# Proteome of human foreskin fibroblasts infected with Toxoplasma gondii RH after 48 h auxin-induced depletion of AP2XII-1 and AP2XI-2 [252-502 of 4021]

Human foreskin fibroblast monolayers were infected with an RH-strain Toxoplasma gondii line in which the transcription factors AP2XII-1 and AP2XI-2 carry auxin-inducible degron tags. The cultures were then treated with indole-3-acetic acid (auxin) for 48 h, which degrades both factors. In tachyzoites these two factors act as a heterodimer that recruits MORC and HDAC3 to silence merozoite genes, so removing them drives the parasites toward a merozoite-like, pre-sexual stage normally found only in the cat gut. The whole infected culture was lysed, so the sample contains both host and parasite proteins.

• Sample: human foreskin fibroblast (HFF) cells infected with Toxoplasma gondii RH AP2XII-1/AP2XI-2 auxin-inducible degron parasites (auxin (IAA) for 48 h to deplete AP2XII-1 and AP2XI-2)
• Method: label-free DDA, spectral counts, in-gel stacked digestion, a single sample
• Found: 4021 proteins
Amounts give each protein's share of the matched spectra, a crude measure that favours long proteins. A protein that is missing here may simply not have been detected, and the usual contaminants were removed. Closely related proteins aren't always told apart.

| gene name | protein | organism | abundance (%) |
| --- | --- | --- | --- |
| DHX9 | ATP-dependent RNA helicase A | Homo sapiens | 0.071 |
| BN1205_093800 | Succinate--CoA ligase | Toxoplasma gondii | 0.071 |
| TGVEG_221320 | Acetyl-CoA carboxylase ACC1 | Toxoplasma gondii | 0.071 |
| BN1205_020770 | Eukaryotic translation initiation factor 3 subunit E | Toxoplasma gondii | 0.071 |
| CCT2 | T-complex protein 1 subunit beta | Homo sapiens | 0.07 |
| HSPA9 | Stress-70 protein, mitochondrial | Homo sapiens | 0.07 |
| BN1205_039200 | Cytochrome c oxidase, putative | Toxoplasma gondii | 0.07 |
| BN1205_044830 | ATP synthase subunit alpha | Toxoplasma gondii | 0.07 |
| BN1205_026040 | transaldolase | Toxoplasma gondii | 0.07 |
| BN1205_020600 | Coatomer subunit gamma | Toxoplasma gondii | 0.07 |
| TGVEG_310080 | AMP-binding enzyme domain-containing protein | Toxoplasma gondii | 0.07 |
| BN1205_083830 | NAD/NADP octopine/nopaline dehydrogenase, alpha-helical domain-containing protein | Toxoplasma gondii | 0.07 |
| BN1205_082260 | FAD Malate-dehydrogenase (MDH-FAD) | Toxoplasma gondii | 0.07 |
| ATP2A2 | Sarcoplasmic/endoplasmic reticulum calcium ATPase 2 | Homo sapiens | 0.07 |
| PDIA4 | Protein disulfide-isomerase A4 | Homo sapiens | 0.068 |
| TGVEG_253430 | asparagine synthase (glutamine-hydrolyzing) | Toxoplasma gondii | 0.068 |
| BN1205_011400 | Putative ubiquinol cytochrome c oxidoreductase | Toxoplasma gondii | 0.068 |
| RPSA | Small ribosomal subunit protein uS2 | Homo sapiens | 0.068 |
| BN1205_083190 | Ubiquitin carboxyl-terminal hydrolase family 2 protein | Toxoplasma gondii | 0.068 |
| TGVEG_290160 | Sortilin | Toxoplasma gondii | 0.068 |
| BN1205_068250 | 60S ribosomal protein L3, putative | Toxoplasma gondii | 0.068 |
| TGVEG_249270 | protein disulfide-isomerase | Toxoplasma gondii | 0.068 |
| TFRC | Transferrin receptor protein 1 | Homo sapiens | 0.068 |
| RRBP1 | Ribosome-binding protein 1 | Homo sapiens | 0.068 |
| BN1205_105030 | CTP synthase | Toxoplasma gondii | 0.068 |
| THBS1 | Thrombospondin-1 | Homo sapiens | 0.068 |
| BN1205_000540 | Eukaryotic translation initiation factor 5A | Toxoplasma gondii | 0.068 |
| BN1205_109470 | Proliferation-associated protein 2G4, putative | Toxoplasma gondii | 0.067 |
| BN1205_004290 | fructose-bisphosphatase | Toxoplasma gondii | 0.067 |
| BN1205_090400 | Probable ATP-dependent 6-phosphofructokinase | Toxoplasma gondii | 0.067 |
| COL1A1 | Collagen alpha-1(I) chain | Homo sapiens | 0.067 |
| BN1205_011020 | Dihydrolipoamide acetyltransferase component of pyruvate dehydrogenase complex | Toxoplasma gondii | 0.067 |
| CANX | Calnexin | Homo sapiens | 0.067 |
| BN1205_080500 | Small ribosomal subunit protein uS2 | Toxoplasma gondii | 0.067 |
| BN1205_047080 | T-complex protein 1 subunit epsilon | Toxoplasma gondii | 0.067 |
| GLUD1 | Glutamate dehydrogenase 1, mitochondrial | Homo sapiens | 0.067 |
| BN1205_068970 | Eukaryotic translation initiation factor 3 subunit 5, putative | Toxoplasma gondii | 0.067 |
| ASPH | Aspartyl/asparaginyl beta-hydroxylase | Homo sapiens | 0.066 |
| BN1205_095510 | WD domain, G-beta repeat-containing protein | Toxoplasma gondii | 0.066 |
| BN1205_093780 | Thioredoxin reductase | Toxoplasma gondii | 0.066 |
| TGVEG_226910 | Glycogen debranching enzyme | Toxoplasma gondii | 0.066 |
| SHMT2 | Serine hydroxymethyltransferase, mitochondrial | Homo sapiens | 0.066 |
| HDLBP | Vigilin | Homo sapiens | 0.066 |
| TAGLN2 | Transgelin-2 | Homo sapiens | 0.064 |
| ITGB1 | Integrin beta-1 | Homo sapiens | 0.064 |
| TGVEG_239490 | 2-oxoisovalerate dehydrogenase subunit alpha | Toxoplasma gondii | 0.064 |
| TGVEG_225050 | Adenosylhomocysteinase | Toxoplasma gondii | 0.064 |
| BN1205_009820 | Putative TCP-1 chaperonin | Toxoplasma gondii | 0.064 |
| BN1205_040660 | Pyridine nucleotide-disulfide oxidoreductase domain-containing protein | Toxoplasma gondii | 0.064 |
| MDH2 | Malate dehydrogenase, mitochondrial | Homo sapiens | 0.063 |
| BN1205_034990 | 40S ribosomal protein S15, putative | Toxoplasma gondii | 0.063 |
| BN1205_097110 | Putative transmembrane protein | Toxoplasma gondii | 0.063 |
| SND1 | Staphylococcal nuclease domain-containing protein 1 | Homo sapiens | 0.063 |
| BN1205_040740 | 40S ribosomal protein S4 | Toxoplasma gondii | 0.063 |
| TGVEG_234450 | Ribosomal protein RPS15A | Toxoplasma gondii | 0.063 |
| BN1205_100900 | Cytochrome p450 superfamily protein | Toxoplasma gondii | 0.063 |
| GLG1 | Golgi apparatus protein 1 | Homo sapiens | 0.063 |
| BN1205_028150 | 26S proteasome regulatory subunit 7, putative | Toxoplasma gondii | 0.063 |
| TPI1 | Triosephosphate isomerase | Homo sapiens | 0.063 |
| BN1205_087130 | Actin depolymerizing factor | Toxoplasma gondii | 0.063 |
| PDIA6 | Protein disulfide-isomerase A6 | Homo sapiens | 0.063 |
| BN1205_106360 | HEAT repeat-containing protein | Toxoplasma gondii | 0.063 |
| ATP2B4 | Plasma membrane calcium-transporting ATPase 4 | Homo sapiens | 0.061 |
| BN1205_055450 | Ribosomal protein RPS10 | Toxoplasma gondii | 0.061 |
| BN1205_094780 | Serine/threonine-protein phosphatase | Toxoplasma gondii | 0.061 |
| SERPINB2 | Plasminogen activator inhibitor 2 | Homo sapiens | 0.061 |
| BN1205_081450 | Transportin-3 | Toxoplasma gondii | 0.061 |
| CCT5 | T-complex protein 1 subunit epsilon | Homo sapiens | 0.061 |
| BN1205_029620 | Phosphate carrier protein, putative | Toxoplasma gondii | 0.061 |
| RTN4 | Reticulon-4 | Homo sapiens | 0.061 |
| EEF1G | Elongation factor 1-gamma | Homo sapiens | 0.061 |
| XRCC5 | X-ray repair cross-complementing protein 5 | Homo sapiens | 0.061 |
| BN1205_098470 | Proteasome 26S regulatory subunit | Toxoplasma gondii | 0.06 |
| CFL1 | Cofilin-1 | Homo sapiens | 0.06 |
| PSMD2 | 26S proteasome non-ATPase regulatory subunit 2 | Homo sapiens | 0.06 |
| WDR1 | WD repeat-containing protein 1 | Homo sapiens | 0.06 |
| EIF3A | Eukaryotic translation initiation factor 3 subunit A | Homo sapiens | 0.06 |
| CCT3 | T-complex protein 1 subunit gamma | Homo sapiens | 0.06 |
| ATP4 | P-type sodium-transporting ATPase4 | Toxoplasma gondii | 0.06 |
| BN1205_031520 | Obg-like ATPase 1 | Toxoplasma gondii | 0.06 |
| TCP1 | T-complex protein 1 subunit alpha | Homo sapiens | 0.06 |
| BN1205_037700 | HEAT repeat-containing protein | Toxoplasma gondii | 0.06 |
| MAP4 | Microtubule-associated protein 4 | Homo sapiens | 0.06 |
| LMNA | Prelamin-A/C | Homo sapiens | 0.06 |
| BN1205_046590 | RNA recognition motif-containing protein | Toxoplasma gondii | 0.06 |
| NPM1 | Nucleophosmin | Homo sapiens | 0.058 |
| BN1205_049160 | Uncharacterized protein | Toxoplasma gondii | 0.058 |
| BN1205_024160 | Uncharacterized protein | Toxoplasma gondii | 0.058 |
| PPIA | Peptidyl-prolyl cis-trans isomerase A | Homo sapiens | 0.058 |
| NCL | Nucleolin | Homo sapiens | 0.058 |
| BN1205_004020 | AMP-binding enzyme domain-containing protein | Toxoplasma gondii | 0.058 |
| BN1205_009920 | Uncharacterized protein | Toxoplasma gondii | 0.058 |
| BN1205_007880 | cysteine--tRNA ligase | Toxoplasma gondii | 0.058 |
| BN1205_053090 | Exportin 7, putative | Toxoplasma gondii | 0.058 |
| BN1205_103690 | Nuclear transport factor 2 (Ntf2) domain-containing protein | Toxoplasma gondii | 0.058 |
| BN1205_059020 | CELF family protein, putative | Toxoplasma gondii | 0.058 |
| PHGDH | D-3-phosphoglycerate dehydrogenase | Homo sapiens | 0.058 |
| TGVEG_296640 | SAG-related sequence SRS48E | Toxoplasma gondii | 0.057 |
| BGN | Biglycan | Homo sapiens | 0.057 |
| BN1205_013310 | Ribonucleoside-diphosphate reductase | Toxoplasma gondii | 0.057 |
| BN1205_090420 | AP complex subunit beta | Toxoplasma gondii | 0.057 |
| TGVEG_267330 | Fumarate hydratase | Toxoplasma gondii | 0.057 |
| BN1205_004330 | Nucleolar protein 56 | Toxoplasma gondii | 0.057 |
| BN1205_047060 | Rab GDP dissociation inhibitor | Toxoplasma gondii | 0.057 |
| ACTA2 | Actin, aortic smooth muscle | Homo sapiens | 0.057 |
| LGALS1 | Galectin-1 | Homo sapiens | 0.057 |
| BN1205_029490 | Myosin F | Toxoplasma gondii | 0.057 |
| TGVEG_263870 | glutamate--tRNA ligase | Toxoplasma gondii | 0.057 |
| BN1205_106310 | Guanylate binding protein, putative | Toxoplasma gondii | 0.056 |
| BN1205_108140 | RNA pseudouridine synthase domain containing protein | Toxoplasma gondii | 0.056 |
| BN1205_058750 | cAMP-dependent protein kinase | Toxoplasma gondii | 0.056 |
| TGVEG_314810 | Ribosomal protein RPL7 | Toxoplasma gondii | 0.056 |
| BN1205_033470 | Prolyl endopeptidase | Toxoplasma gondii | 0.056 |
| CTSD | Cathepsin D | Homo sapiens | 0.056 |
| BN1205_082480 | 60S ribosomal protein L10, putative | Toxoplasma gondii | 0.056 |
| EHD2 | EH domain-containing protein 2 | Homo sapiens | 0.056 |
| BN1205_080890 | Phosphotransferase | Toxoplasma gondii | 0.056 |
| PPIB | Peptidyl-prolyl cis-trans isomerase B | Homo sapiens | 0.056 |
| BN1205_025590 | Putative transmembrane protein | Toxoplasma gondii | 0.056 |
| BN1205_007470 | 26S protease regulatory subunit 6a, putative | Toxoplasma gondii | 0.056 |
| BN1205_024620 | Putative splicing factor 3b, subunit 3 | Toxoplasma gondii | 0.056 |
| BN1205_102760 | Vacuolar protein sorting-associated protein 35 | Toxoplasma gondii | 0.056 |
| A0A0F7V406 | Peroxidoxin 2 | Toxoplasma gondii | 0.056 |
| BN1205_005670 | Serine protease inhibitor, putative | Toxoplasma gondii | 0.056 |
| BN1205_020740 | Lengsin | Toxoplasma gondii | 0.056 |
| BN1205_016300 | Glyceraldehyde-3-phosphate dehydrogenase | Toxoplasma gondii | 0.056 |
| A0A0F7V393 | Nascent polypeptide-associated complex subunit beta | Toxoplasma gondii | 0.056 |
| BN1205_044490 | Putative U2 small nuclear ribonucleoprotein family protein | Toxoplasma gondii | 0.056 |
| BN1205_097040 | RNA helicase | Toxoplasma gondii | 0.056 |
| BN1205_109500 | Tsp1 domain TSP12 (Precursor),related protein | Toxoplasma gondii | 0.054 |
| BN1205_078940 | Immune mapped protein 2 N-terminal domain-containing protein | Toxoplasma gondii | 0.054 |
| BN1205_052905 | Aldehyde dehydrogenase, putative | Toxoplasma gondii | 0.054 |
| TGVEG_293690 | Profilin | Toxoplasma gondii | 0.054 |
| PFN1 | Profilin-1 | Homo sapiens | 0.054 |
| BN1205_072470 | Elongation factor Tu | Toxoplasma gondii | 0.054 |
| TGVEG_223140 | tRNA binding domain-containing protein | Toxoplasma gondii | 0.054 |
| HSPA1A | Heat shock 70 kDa protein 1A | Homo sapiens | 0.054 |
| IPO7 | Importin-7 | Homo sapiens | 0.054 |
| BN1205_050870 | phenylalanine--tRNA ligase | Toxoplasma gondii | 0.054 |
| TGVEG_216650 | S15 sporozoite-expressed protein | Toxoplasma gondii | 0.054 |
| HNRNPU | Heterogeneous nuclear ribonucleoprotein U | Homo sapiens | 0.054 |
| EPRS1 | Bifunctional glutamate/proline--tRNA ligase | Homo sapiens | 0.054 |
| NOMO2 | BOS complex subunit NOMO2 | Homo sapiens | 0.054 |
| BN1205_016290 | MIF4G domain-containing protein | Toxoplasma gondii | 0.054 |
| BN1205_000210 | Dihydrolipoamide acetyltransferase component of pyruvate dehydrogenase complex | Toxoplasma gondii | 0.054 |
| DDOST | Dolichyl-diphosphooligosaccharide--protein glycosyltransferase 48 kDa subunit | Homo sapiens | 0.054 |
| RPL4 | Large ribosomal subunit protein uL4 | Homo sapiens | 0.054 |
| BN1205_015220 | RNA recognition motif domain-containing protein | Toxoplasma gondii | 0.054 |
| BN1205_074700 | Dihydropteroate synthase | Toxoplasma gondii | 0.054 |
| A0A0F7V7L5 | 26S proteasome non-ATPase regulatory subunit,putative | Toxoplasma gondii | 0.053 |
| GPI | Glucose-6-phosphate isomerase | Homo sapiens | 0.053 |
| BN1205_097260 | Eukaryotic translation initiation factor 2 subunit 1 | Toxoplasma gondii | 0.053 |
| BN1205_072805 | Eukaryotic translation initiation factor 3 subunit K | Toxoplasma gondii | 0.053 |
| BN1205_063010 | Serine hydroxymethyltransferase | Toxoplasma gondii | 0.053 |
| BN1205_106930 | Small ribosomal subunit protein uS5 | Toxoplasma gondii | 0.053 |
| BN1205_031390 | M16 family peptidase, putative | Toxoplasma gondii | 0.053 |
| SEC22B | Vesicle-trafficking protein SEC22b | Homo sapiens | 0.053 |
| BN1205_027670 | Putative transport protein Sec24 | Toxoplasma gondii | 0.053 |
| BN1205_003310 | 40S ribosomal protein S9, putative | Toxoplasma gondii | 0.053 |
| BN1205_092990 | Transcription elongation factor SPT6 | Toxoplasma gondii | 0.053 |
| CCT8 | T-complex protein 1 subunit theta | Homo sapiens | 0.053 |
| CALD1 | Caldesmon | Homo sapiens | 0.053 |
| BN1205_100080 | Protein SEY1 homolog | Toxoplasma gondii | 0.053 |
| CCT7 | T-complex protein 1 subunit eta | Homo sapiens | 0.053 |
| CAVIN1 | Caveolae-associated protein 1 | Homo sapiens | 0.053 |
| BN1205_079755 | RING-type E3 ubiquitin transferase | Toxoplasma gondii | 0.053 |
| TAGLN | Transgelin | Homo sapiens | 0.053 |
| PTBP1 | Polypyrimidine tract-binding protein 1 | Homo sapiens | 0.051 |
| BN1205_031610 | Alpha-glucan water dikinase 1, putative | Toxoplasma gondii | 0.051 |
| PGAM1 | Phosphoglycerate mutase 1 | Homo sapiens | 0.051 |
| HNRNPA2B1 | Heterogeneous nuclear ribonucleoproteins A2/B1 | Homo sapiens | 0.051 |
| HADHB | Trifunctional enzyme subunit beta, mitochondrial | Homo sapiens | 0.051 |
| PLOD1 | Procollagen-lysine,2-oxoglutarate 5-dioxygenase 1 | Homo sapiens | 0.051 |
| HNRNPA1 | Heterogeneous nuclear ribonucleoprotein A1 | Homo sapiens | 0.051 |
| BN1205_039310 | Glycylpeptide N-tetradecanoyltransferase | Toxoplasma gondii | 0.051 |
| BN1205_105560 | GYF domain-containing protein | Toxoplasma gondii | 0.051 |
| BN1205_025560 | 26S protease regulatory subunit 6b, putative | Toxoplasma gondii | 0.051 |
| BN1205_062110 | Uncharacterized protein | Toxoplasma gondii | 0.051 |
| BN1205_015960 | La domain protein | Toxoplasma gondii | 0.051 |
| GLS | Glutaminase kidney isoform, mitochondrial | Homo sapiens | 0.051 |
| CCT6A | T-complex protein 1 subunit zeta | Homo sapiens | 0.051 |
| BN1205_032190 | peptidylprolyl isomerase | Toxoplasma gondii | 0.051 |
| BN1205_046930 | aspartate--tRNA ligase | Toxoplasma gondii | 0.051 |
| TGVEG_232300 | 40S ribosomal protein S3 | Toxoplasma gondii | 0.051 |
| BN1205_105190 | pyruvate kinase | Toxoplasma gondii | 0.051 |
| BN1205_043590 | peptidylprolyl isomerase | Toxoplasma gondii | 0.051 |
| BN1205_031600 | Eukaryotic translation initiation factor 5B | Toxoplasma gondii | 0.051 |
| TGVEG_363030 | Rhoptry protein ROP8 | Toxoplasma gondii | 0.051 |
| BN1205_056000 | Importin subunit alpha | Toxoplasma gondii | 0.051 |
| BN1205_073140 | 60S ribosomal protein L7a | Toxoplasma gondii | 0.051 |
| COL6A2 | Collagen alpha-2(VI) chain | Homo sapiens | 0.051 |
| BN1205_060750 | Lysine decarboxylase domain-containing protein | Toxoplasma gondii | 0.051 |
| VDAC1 | Non-selective voltage-gated ion channel VDAC1 | Homo sapiens | 0.051 |
| BN1205_068600 | Rhoptry kinase family protein ROP11 (Incomplete catalytic triad) | Toxoplasma gondii | 0.051 |
| BN1205_037500 | ABC transporter, putative | Toxoplasma gondii | 0.051 |
| EHD1 | EH domain-containing protein 1 | Homo sapiens | 0.051 |
| GARS1 | Glycine--tRNA ligase | Homo sapiens | 0.05 |
| YWHAE | 14-3-3 protein epsilon | Homo sapiens | 0.05 |
| CAND1 | Cullin-associated NEDD8-dissociated protein 1 | Homo sapiens | 0.05 |
| BN1205_013470 | Cytoadherence-linked asexual protein | Toxoplasma gondii | 0.05 |
| A0A0F7V6W0 | Elongation factor 1-beta, putative | Toxoplasma gondii | 0.05 |
| BN1205_022540 | Inosine-5'-monophosphate dehydrogenase | Toxoplasma gondii | 0.05 |
| BN1205_077710 | RNA helicase | Toxoplasma gondii | 0.05 |
| PSMD1 | 26S proteasome non-ATPase regulatory subunit 1 | Homo sapiens | 0.05 |
| XPO1 | Exportin-1 | Homo sapiens | 0.05 |
| BN1205_076410 | Proteasome subunit alpha type | Toxoplasma gondii | 0.05 |
| BN1205_030210 | Succinate dehydrogenase [ubiquinone] flavoprotein subunit, mitochondrial | Toxoplasma gondii | 0.05 |
| SNRNP200 | U5 small nuclear ribonucleoprotein 200 kDa helicase | Homo sapiens | 0.05 |
| BN1205_056640 | Transmembrane protein | Toxoplasma gondii | 0.05 |
| SLC3A2 | Amino acid transporter heavy chain SLC3A2 | Homo sapiens | 0.05 |
| FBLN2 | Fibulin-2 | Homo sapiens | 0.05 |
| PDCD6IP | Programmed cell death 6-interacting protein | Homo sapiens | 0.05 |
| BN1205_072100 | Gbp1p protein, putative | Toxoplasma gondii | 0.048 |
| BN1205_008890 | Uncharacterized protein | Toxoplasma gondii | 0.048 |
| TGVEG_317720B | Eukaryotic translation initiation factor 3 subunit 7 | Toxoplasma gondii | 0.048 |
| BN1205_049920 | non-specific serine/threonine protein kinase | Toxoplasma gondii | 0.048 |
| ERP44 | Endoplasmic reticulum resident protein 44 | Homo sapiens | 0.048 |
| BN1205_103560 | Rhoptry protein ROP9 | Toxoplasma gondii | 0.048 |
| BN1205_068180 | Dense granule protein 3 | Toxoplasma gondii | 0.048 |
| BN1205_049600 | Eukaryotic porin protein | Toxoplasma gondii | 0.048 |
| BN1205_083580 | Eukaryotic translation initiation factor 3 subunit I | Toxoplasma gondii | 0.048 |
| BN1205_051860 | Peptidyl-prolyl cis-trans isomerase | Toxoplasma gondii | 0.048 |
| TGVEG_283780 | Glucose-6-phosphate isomerase | Toxoplasma gondii | 0.048 |
| PCK2 | Phosphoenolpyruvate carboxykinase [GTP], mitochondrial | Homo sapiens | 0.048 |
| CTNNA1 | Catenin alpha-1 | Homo sapiens | 0.048 |
| BN1205_084810 | Protein transport protein SEC23 | Toxoplasma gondii | 0.048 |
| BN1205_038040 | Translation initiation factor eIF2B subunit gamma | Toxoplasma gondii | 0.048 |
| BN1205_008800 | arginine--tRNA ligase | Toxoplasma gondii | 0.048 |
| BN1205_068950 | Inner membrane complex protein IMC2A | Toxoplasma gondii | 0.048 |
| TGVEG_288460 | Exportin-5 C-terminal domain-containing protein | Toxoplasma gondii | 0.048 |
| TGVEG_311470 | Rhoptry neck protein RON5 | Toxoplasma gondii | 0.048 |
| ALDH1L2 | Mitochondrial 10-formyltetrahydrofolate dehydrogenase | Homo sapiens | 0.048 |
| RACK1 | Small ribosomal subunit protein RACK1 | Homo sapiens | 0.048 |
| BN1205_070140 | Uncharacterized protein | Toxoplasma gondii | 0.047 |
| BN1205_075430 | Putative vacuolar ATP synthase subunit d | Toxoplasma gondii | 0.047 |
| BN1205_065695 | Polyadenylate-binding protein | Toxoplasma gondii | 0.047 |
| BN1205_087410 | ribose-phosphate diphosphokinase | Toxoplasma gondii | 0.047 |
| TGVEG_312110 | Apicoplast-associated thioredoxin family protein Atrx1 | Toxoplasma gondii | 0.047 |
| BN1205_055940 | Hsp70-Hsp90 organising protein | Toxoplasma gondii | 0.047 |
| HK1 | Hexokinase-1 | Homo sapiens | 0.047 |
| APMAP | Adipocyte plasma membrane-associated protein | Homo sapiens | 0.047 |
| A0A0F7V9H4 | 40s ribosomal protein s19, putative | Toxoplasma gondii | 0.047 |
| IARS1 | Isoleucine--tRNA ligase, cytoplasmic | Homo sapiens | 0.047 |
| BN1205_095470 | cGMP-dependent protein kinase | Toxoplasma gondii | 0.047 |
| LARS1 | Leucine--tRNA ligase, cytoplasmic | Homo sapiens | 0.047 |
| BN1205_102380 | Proteasome subunit alpha type 6, putative | Toxoplasma gondii | 0.047 |
| CSE1L | Exportin-2 | Homo sapiens | 0.047 |
| BN1205_095190 | Ubiquitin carboxyl-terminal hydrolase | Toxoplasma gondii | 0.047 |
| BN1205_065740 | Adenylate kinase, putative | Toxoplasma gondii | 0.047 |
| CS | Citrate synthase, mitochondrial | Homo sapiens | 0.047 |
| HNRNPK | Heterogeneous nuclear ribonucleoprotein K | Homo sapiens | 0.047 |